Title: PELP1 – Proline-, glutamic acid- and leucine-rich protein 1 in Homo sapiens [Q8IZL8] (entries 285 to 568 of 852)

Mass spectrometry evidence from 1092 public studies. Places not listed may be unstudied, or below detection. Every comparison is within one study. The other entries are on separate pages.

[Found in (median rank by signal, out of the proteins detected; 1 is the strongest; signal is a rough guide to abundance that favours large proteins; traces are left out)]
• A431/CCKBR cells | #1400 of 3500 (1 study)
• urothelial tumoroids | #1400 of 3800 (1 study)
• Ramos cells | #1500 of 4500 (5 studies, 1200 to 2100)
• LNCaP AI cells | #1900 of 6700 (1 study)
• UPMM2 cells | #1300 of 3000 (1 study)
• iPSC-derived microglia | #1900 of 6700 (2 studies, 1400 to 2400)
• RKO cells | #1700 of 5600 (8 studies, middle half 1600 to 1900)
• iPSC-derived astrocytes | #1900 of 6800 (4 studies, 630 to 3000)
• ReN-derived astrocytes | #1100 of 2300 (1 study)
• THP-1 cells (Homo sapiens with Semliki Forest virus) | #1600 of 4900 (1 study)
• iPSC-derived skeletal muscle cells | #790 of 1200 (1 study)
• SiHa cells (Homo sapiens with Human papillomavirus type 16) | #1500 of 3900 (1 study)
• SW480 cells | #1900 of 6700 (8 studies, middle half 1700 to 2800)
• AML cells | #1800 of 5800 (4 studies, 1100 to 2400)
• A549 cells (Homo sapiens with Influenza A virus) | #2000 of 7100 (4 studies, 860 to 3900)
• MCF7-TR cells | #830 of 1300 (1 study)
• SW48 cells | #1400 of 3400 (1 study)
• Huh7 cells (Homo sapiens with Severe acute respiratory syndrome coronavirus 2) | #1800 of 5900 (2 studies, 1700 to 1900)
• OVCAR-8 cells | #1800 of 6000 (3 studies, 1500 to 1900)
• MNT-1 cells | #1800 of 5800 (2 studies, 1300 to 2300)
• astrocytes | #1800 of 5600 (1 study)
• ovarian tumor | #2000 of 7300 (3 studies, 1700 to 2100)
• CaOV3 cells | #1700 of 5000 (1 study)
• endothelial cells | #1600 of 4300 (1 study)
• HT-29 cells | #2000 of 7100 (6 studies, 700 to 3100)
• MCF-7 cells | #1600 of 4800 (28 studies, middle half 1300 to 2100)
• H4 cells | #1700 of 5100 (1 study)
• SK-BR-3 cells | #1800 of 5600 (3 studies, 1000 to 2300)
• CD34+ hematopoietic stem/progenitor cells | #2000 of 7000 (1 study)
• SUM159PT cells | #1800 of 5600 (5 studies, 1100 to 2000)
• kidney organoids | #1500 of 3800 (2 studies, 1100 to 1900)
• Panc 10.05 cells | #1800 of 5500 (1 study)
• SK-HEP-1 cells | #1400 of 3600 (1 study)
• HCT116 cells | #1800 of 5400 (30 studies, middle half 1500 to 2000)
• HPDE cells | #1200 of 2500 (1 study)
• PL-21 cells | #1800 of 5700 (1 study)
• iPSC-derived midbrain progenitor cells | #2000 of 6700 (1 study)
• brainstem organoids | #1300 of 3000 (1 study)
• C-28/I2 cells | #1500 of 3800 (1 study)
• tumor | #1900 of 6200 (1 study)
• kidney tubular epithelial cells | #2300 of 9200 (1 study)
• NALM-6 cells | #2200 of 8100 (1 study)
• SF188 cells | #1300 of 2800 (1 study)
• fibroblasts (Homo sapiens with Murine respirovirus) | #2100 of 7300 (1 study)
• ovarian clear cell carcinoma cells | #1900 of 6100 (1 study)
• EBC-1 cells | #1700 of 5000 (2 studies, 1500 to 1900)
• pancreatic cancer cell lines | #1500 of 3500 (1 study)
• dermal microvascular endothelial cells | #2000 of 6700 (2 studies, 1300 to 2700)
• SCC-25 cells | #1400 of 3300 (1 study)
• HMy2.C1R cells | #2200 of 7700 (1 study)
• SK-MEL-239 cells | #1700 of 4700 (1 study)
• SKM-1 cells | #1900 of 6000 (1 study)
• MUTZ-3 cells | #1600 of 4200 (1 study)
• HT-1080 cells | #1800 of 5000 (5 studies, 890 to 2100)
• RPE1 cells | #1700 of 4600 (3 studies, 1500 to 2900)
• Calu-3 cells | #2200 of 7400 (2 studies, 1600 to 2700)
• MCF7 and T47D cells | #2200 of 7400 (1 study)
• BT40 cells | #1700 of 4600 (1 study)
• limbal epithelial stem cells | #1600 of 4100 (1 study)
• skin fibroblasts | #1700 of 4400 (7 studies, 260 to 2600)
• hTERT RPE-1 cells | #2200 of 7800 (2 studies, 1900 to 2600)
• Caco-2 cells | #1800 of 5200 (5 studies, 1000 to 2900)
• A-498 cells | #1900 of 5300 (2 studies, 1800 to 1900)
• HSC-6 cells | #1500 of 3200 (1 study)
• CD4+CCR6+ T cells | #1800 of 5000 (1 study)
• BT-20 cells | #2000 of 6000 (2 studies, 1800 to 2100)
• hCMEC/D3 cells | #1900 of 5500 (2 studies, 1700 to 2100)
• cardiac organoids | #1900 of 5200 (2 studies, 1500 to 2200)
• HPB-ALL cells | #1500 of 3200 (1 study)
• synovial fibroblasts | #2000 of 6000 (1 study)
• K029A cells | #2100 of 6600 (1 study)
• KM12C cells | #2100 of 6800 (1 study)
• HPNE cells | #1800 of 4900 (1 study)
• regulatory T cells | #1400 of 3100 (1 study)
• OE33 cells | #1700 of 4600 (2 studies, 980 to 2500)
• intestinal epithelial cell monolayers | #1900 of 5500 (1 study)
• CCRF-CEM cells | #1600 of 3600 (1 study)
• CD3+ T cells | #1400 of 3100 (1 study)
• fibroblasts (Homo sapiens with Human betaherpesvirus 5) | #2200 of 6900 (1 study)
• colon organoids | #1500 of 3300 (3 studies, 900 to 2700)
• SUIT-2 cells | #1200 of 2300 (2 studies, 1200 to 1300)
• KG-1a cells | #2000 of 6000 (1 study)
• MD55A3 cells | #2300 of 7700 (1 study)
• HCT-15 cells | #1900 of 5400 (1 study)
• NCI-H838 cells | #1500 of 3100 (1 study)
• SK-OV-3 cells | #1800 of 4800 (3 studies, 1600 to 2200)
• MM.1S cells | #2000 of 5600 (8 studies, middle half 1500 to 2100)
• MEL202 R625G-DEG cells | #2300 of 7900 (1 study)
• endometrium | #1700 of 4000 (1 study)
• telencephalic organoids | #2000 of 5900 (1 study)
• spleen | #1500 of 3200 (1 study)
• RERF-LC-KJ cells | #1500 of 3300 (1 study)
• SK-N-BE(2)-C cells | #1800 of 4700 (1 study)
• AMO-1 cells | #1700 of 3900 (2 studies, 1500 to 1800)
• SaOS-2 cells | #1900 of 5400 (2 studies, 1300 to 2600)
• NB4 cells | #1900 of 4900 (2 studies, 1400 to 2300)
• MOLM-13 cells | #2000 of 5800 (3 studies, 1700 to 2000)
• HFFF-TERT fibroblasts (Homo sapiens with Human betaherpesvirus 5) | #2200 of 7000 (2 studies, 2100 to 2300)
• LM2 cells | #2300 of 7400 (1 study)
• neurons | #2000 of 5800 (1 study)
• U1 cells (Homo sapiens with Human immunodeficiency virus 1) | #2100 of 6400 (1 study)
• conventional CD4+ T cells | #1500 of 3000 (1 study)
• GAMG cells | #2200 of 7000 (2 studies)
• Calu-3 cells (Homo sapiens with Severe acute respiratory syndrome coronavirus 2) | #2300 of 7400 (4 studies, 1700 to 3500)
• LOUCY cells | #1600 of 3600 (1 study)
• pancreatic islets | #2200 of 6900 (1 study)
• iPSC-derived cardioids | #1800 of 4600 (1 study)
• P12-ICHIKAWA cells | #1600 of 3300 (1 study)
• SUP-T1 cells | #1400 of 2700 (2 studies, 1300 to 1500)
• fibroblasts | #2000 of 5700 (6 studies, 1300 to 2800)
• ARPE-19 cells | #2200 of 6600 (2 studies, 2000 to 2400)
• Patu-T cells | #1400 of 2800 (1 study)
• AML blasts | #2100 of 5800 (2 studies, 1300 to 2900)
• cortical organoids | #1900 of 4900 (4 studies, 1300 to 2200)
• mobilized peripheral blood CD34+ cells | #2500 of 8300 (1 study)
• HPAF-II cells | #1700 of 3800 (2 studies, 1600 to 1800)
• HFF cells infected with parasites (Toxoplasma gondii with Homo sapiens) | #1700 of 4000 (1 study)
• SW1990 cells | #2300 of 7000 (1 study)
• BxPC-3 cells | #1600 of 3300 (3 studies, 1300 to 1600)
• U937 cells | #2100 of 5800 (5 studies, 1500 to 2600)
• induced regulatory T cells | #1600 of 3500 (1 study)
• Hs 578T cells | #2100 of 5600 (2 studies, 1300 to 2800)
• granulosa cells | #2000 of 5200 (2 studies, 1400 to 2600)
• pericytes | #2200 of 6500 (1 study)
• mesenchymal stem cells | #1900 of 4800 (4 studies, 1700 to 3400)
• intracellular in epithelial cells (Pseudomonas aeruginosa with Homo sapiens) | #1800 of 4200 (1 study)
• NCI-H1568 cells | #2400 of 7200 (1 study)
• KARPAS-45 cells | #1600 of 3400 (1 study)
• THP-1 cells | #2000 of 4800 (17 studies, middle half 1600 to 2400)
• MV4-11 cells | #2200 of 6300 (6 studies, 1700 to 2400)
• KM12L4a cells | #2100 of 5600 (1 study)
• urothelial cells | #2500 of 7500 (1 study)
• pericytes (Homo sapiens with Severe acute respiratory syndrome coronavirus 2) | #2300 of 6500 (1 study)
• low-grade serous ovarian carcinoma cell lines | #2100 of 5500 (1 study)
• bronchial epithelial cells (Homo sapiens with Severe acute respiratory syndrome coronavirus 2) | #2100 of 5400 (1 study)
• hematopoietic stem cells | #1700 of 3500 (1 study)
• SK-MEL-2 cells | #2300 of 6600 (1 study)
• H1975 cells | #1600 of 3000 (1 study)
• mesangial cells | #2400 of 6800 (1 study)
• epithelial cells | #1500 of 2900 (1 study)
• SK-N-SH cells | #1600 of 3300 (1 study)
• GP2d cells | #2200 of 6200 (1 study)
• germinal vesicle oocytes | #2200 of 6000 (1 study)
• KM12SM cells | #2300 of 6700 (1 study)
• amniotic fluid cells | #1500 of 2700 (1 study)
• BT-474 cells | #2200 of 5800 (4 studies, 1300 to 2600)
• iPSC-derived midbrain dopaminergic neurons | #2400 of 6800 (2 studies, 1600 to 3200)
• Caco-2 cells (Homo sapiens with Severe acute respiratory syndrome coronavirus 2) | #2000 of 5100 (4 studies, 1100 to 2800)
• RPMI-8226 cells | #2300 of 6200 (2 studies, 2000 to 2500)
• glioma stem cells | #2400 of 7000 (3 studies, 1400 to 2500)
• HFFF2 cells (Homo sapiens with Human betaherpesvirus 5) | #2400 of 6800 (1 study)
• pericytes (Homo sapiens with Human immunodeficiency virus 1 with Severe acute respiratory syndrome coronavirus 2) | #2300 of 6500 (1 study)
• prostate cancer organoids | #2400 of 7100 (1 study)
• breast tumor | #1900 of 4400 (4 studies, 1800 to 2000)
• MOLT-16 cells | #1700 of 3400 (1 study)
• COR-L24 cells | #2700 of 8500 (1 study)
• activated CD4+ T cells | #1700 of 3400 (1 study)
• LS174T cells | #2000 of 4700 (2 studies, 1800 to 2200)
• brain microvascular endothelial cells | #2000 of 4900 (5 studies, 1700 to 2400)
• leukemic stem/progenitor cells | #2600 of 7800 (1 study)
• ACHN cells | #1700 of 3400 (1 study)
• A1847 cells | #1900 of 4400 (1 study)
• MOLT-4 cells | #2200 of 5600 (2 studies, 1600 to 2700)
• A431 cells | #2600 of 8000 (2 studies, 2300 to 2900)
• LS1034 cells | #2600 of 7900 (1 study)
• SK-N-SH cells (Homo sapiens with West Nile virus) | #1700 of 3200 (1 study)
• CHME3 cells | #1800 of 3800 (1 study)
• MM6 cells | #2300 of 5900 (1 study)
• ALL-SIL cells | #1700 of 3300 (1 study)
• pancreatic stroma | #2100 of 5300 (1 study)
• C3A cells | #1700 of 3400 (1 study)
• glioblastoma stem cells | #1600 of 2900 (2 studies, 1100 to 2100)
• monocytes | #1600 of 2800 (1 study)
• bone marrow mesenchymal stem cells | #2200 of 5500 (2 studies, 2000 to 2400)
• PL45 cells | #1500 of 2500 (1 study)
• urothelial cells (Homo sapiens with BK polyomavirus) | #2600 of 7500 (1 study)
• HSB-2 cells | #1700 of 3300 (1 study)
• KMS-34 cells | #2000 of 4700 (1 study)
• monocytes (Homo sapiens with Zika virus) | #1600 of 2800 (1 study)
• MDA-MB-231 cells | #2100 of 5000 (26 studies, middle half 1700 to 2900)
• SK-N-SH cells (Homo sapiens with Japanese encephalitis virus) | #1700 of 3200 (1 study)
• UPMM3 cells | #1700 of 3200 (1 study)
• ovarian carcinoma | #2000 of 4400 (1 study)
• Mono-Mac-6 cells | #2300 of 6000 (1 study)
• embryoid bodies | #2600 of 7200 (1 study)
• B cells | #2100 of 4900 (2 studies, 1500 to 2700)
• renal proximal tubular epithelial cells | #2600 of 7500 (1 study)
• placental villi (Homo sapiens with Zika virus) | #1700 of 3200 (1 study)
• RT-112 cells | #1500 of 2600 (1 study)
• THP-1 cells (Homo sapiens with Mycobacterium marinum) | #1700 of 3100 (1 study)
• double-positive cells | #2300 of 5800 (1 study)
• T cells | #1900 of 4000 (5 studies, 1700 to 2500)
• Tig120 fibroblasts | #1800 of 3500 (1 study)
• PEER cells | #1800 of 3400 (1 study)
• UMRC-2 cells | #1500 of 2400 (1 study)
• teratoma | #1800 of 3400 (1 study)
• placental villi | #1700 of 3200 (1 study)
• HBEC3-KT cells | #2100 of 4600 (1 study)
• patient-derived tumoroids | #2500 of 6600 (1 study)
• bronchial epithelial cells (Homo sapiens with Severe acute respiratory syndrome-related coronavirus) | #2300 of 5400 (1 study)
• IMR-32 cells | #1700 of 3200 (1 study)
• HFFF-TERT fibroblasts | #2600 of 6900 (2 studies, 1900 to 3200)
• LN-18 cells | #1500 of 2300 (1 study)
• RPTEC/TERT1 cells | #2000 of 4000 (1 study)
• 143B cells | #2100 of 4500 (1 study)
• PC-3 and PC-3M cells | #1600 of 2600 (1 study)
• bone marrow leukemic blasts | #1400 of 2200 (1 study)
• HFFF-TERT fibroblasts (Homo sapiens with Vaccinia virus) | #2600 of 6900 (2 studies, 2000 to 3200)
• umbilical vein endothelial cells | #2400 of 5900 (3 studies, 2300 to 2400)
• choroid plexus organoids | #2500 of 6300 (1 study)
• visceral adipose tissue | #1500 of 2300 (1 study)
• HK-2 cells (Homo sapiens with Severe acute respiratory syndrome coronavirus 2) | #2100 of 4300 (1 study)
• Capan-2 cells | #1900 of 3700 (2 studies, 1600 to 2200)
• TT cells | #2800 of 8100 (1 study)
• pancreatic neuroendocrine neoplasm | #2600 of 7000 (1 study)
• hepatocytes | #2300 of 5100 (3 studies, 1900 to 2500)
• A549 cells (Homo sapiens with Severe acute respiratory syndrome coronavirus 2) | #2000 of 4100 (4 studies, 1300 to 2500)
• iPSC-derived macrophages | #2700 of 7200 (2 studies, 2500 to 2900)
• HEK293A cells | #2100 of 4400 (1 study)
• triple-negative breast cancer cells | #1500 of 2300 (1 study)
• esophagus | #2400 of 5800 (3 studies, 2100 to 3100)
• stem cell-derived cerebral organoids | #2400 of 5600 (1 study)
• WM239A cells | #2700 of 7200 (1 study)
• BT12 cells | #1500 of 2400 (1 study)
• renal proximal tubular epithelial cells (Homo sapiens with BK polyomavirus) | #2800 of 7500 (1 study)
• differentiated neural progenitor cells | #2500 of 5900 (1 study)
• cytotrophoblast progenitor cells | #1700 of 2900 (1 study)
• DLD-1 cells | #2000 of 3800 (9 studies, middle half 1400 to 2100)
• N/TERT keratinocytes | #2200 of 4700 (1 study)
• CD8+ CAR-T cells | #2600 of 6400 (1 study)
• lung tumor | #2200 of 4700 (3 studies, 2000 to 3700)
• coronary artery endothelial cells | #2000 of 3900 (2 studies, 1500 to 2500)
• melanoma | #2800 of 7300 (3 studies, 2000 to 3100)
• right atrial appendage | #2000 of 3900 (1 study)
• kidney cortex | #2500 of 6200 (1 study)
• GSC456 glioblastoma stem cells | #2700 of 7000 (1 study)
• NCI-H1650 cells | #1900 of 3300 (1 study)
• mammary xenograft tumor (Homo sapiens with Mus musculus) | #2900 of 8100 (1 study)
• cervical squamous cell carcinoma cells | #2600 of 6300 (1 study)
• HK-2 cells | #2200 of 4600 (2 studies, 1800 to 2600)
• Hs 766T cells | #1700 of 2700 (1 study)
• bronchial epithelial cells | #2200 of 4600 (2 studies)
• skin organoid epidermis | #2800 of 7100 (1 study)
• Jurkat cells | #2700 of 6700 (12 studies, middle half 2100 to 3100)
• osteoblasts | #2800 of 7100 (1 study)
• dentate gyrus | #2300 of 4900 (1 study)
• foreskin fibroblasts | #2400 of 5100 (2 studies, 1300 to 3400)
• SKOV3-IP1 cells | #2600 of 6300 (1 study)
• HFFF2 cells | #2700 of 6700 (1 study)
• intrahepatic cholangiocarcinoma cell lines | #1700 of 2700 (1 study)
• high-grade glioma | #1600 of 2300 (1 study)
• brain | #2500 of 5700 (2 studies, 2300 to 2700)
• LPS141 cells | #2700 of 6600 (1 study)
• nasal epithelium ALI culture | #2200 of 4300 (1 study)
• midbrain organoids | #2600 of 6300 (1 study)
• RCC4 cells | #2700 of 6300 (1 study)
• thymus | #1900 of 3100 (1 study)
• colorectal tumor | #3000 of 8000 (2 studies, 2800 to 3200)
• H1944 cells | #1800 of 2700 (1 study)
• nasal epithelium ALI culture (Homo sapiens with Severe acute respiratory syndrome coronavirus 2) | #2200 of 4300 (1 study)
• tonsil | #2400 of 5000 (1 study)
• valve interstitial cells | #3000 of 7600 (1 study)
• BT-549 cells | #2600 of 5900 (4 studies, 2000 to 4500)
• podocytes | #1800 of 2900 (1 study)
• HLE-B3 cells | #2300 of 4600 (1 study)
• keratinocytes | #2200 of 4100 (6 studies, 1500 to 2600)
• HD-MB03 cells | #2200 of 4300 (2 studies, 2000 to 2500)
• bone marrow mesenchymal progenitor cells | #2000 of 3500 (1 study)
• A549-hACE2 cells (Homo sapiens with Severe acute respiratory syndrome coronavirus 2) | #2800 of 6700 (1 study)
• internal thoracic artery endothelial cells | #1900 of 3000 (1 study)
• skin mast cells | #1900 of 2900 (1 study)
• WPMY-1 cells | #1900 of 3100 (1 study)
• meibomian gland carcinoma cells | #2100 of 3800 (1 study)
• iPSC-derived astrocytes (Homo sapiens with JC polyomavirus) | #3000 of 7600 (1 study)
• A549-hACE2 cells | #2800 of 6700 (1 study)
• dermal fibroblasts | #2700 of 5800 (7 studies, 1900 to 3500)
• neuroepithelial stem cells | #2000 of 3200 (1 study)
• colon cancer cells | #2700 of 6100 (1 study)
• pancreas | #2800 of 6200 (3 studies, 2300 to 2800)
• adipose-derived stem cells | #1900 of 3100 (1 study)
• exocrine pancreas | #2900 of 6700 (1 study)
• bone marrow plasma cells | #2500 of 4900 (2 studies, 2200 to 2800)
• differentiated neurons | #2000 of 3200 (1 study)
• liver | #2500 of 4800 (7 studies, 2000 to 3900)